Title: 5572759 – Cytochrome B5 (cytb5), Aedes aegypti [A0A1S4FP08]

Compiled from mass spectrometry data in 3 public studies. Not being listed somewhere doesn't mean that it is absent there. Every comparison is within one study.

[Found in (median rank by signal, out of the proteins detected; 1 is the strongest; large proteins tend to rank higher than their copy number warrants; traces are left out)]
* larva; #380 of 860 (1 study)
* embryo (Aedes aegypti with Wolbachia pipientis); #510 of 1000 (1 study)
* Aag-2 cells; #650 of 1400 (1 study)
* Aag-2 cells (Aedes aegypti with Chikungunya virus); #630 of 1300 (1 study)
* testis (Aedes aegypti with Wolbachia pipientis); #1100 of 2400 (1 study)

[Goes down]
* 10 mM hemin for 24 h vs untreated — whole fourth-instar larvae of Aedes aegypti Rockefeller strain — quantified only in Larvae control (n=3)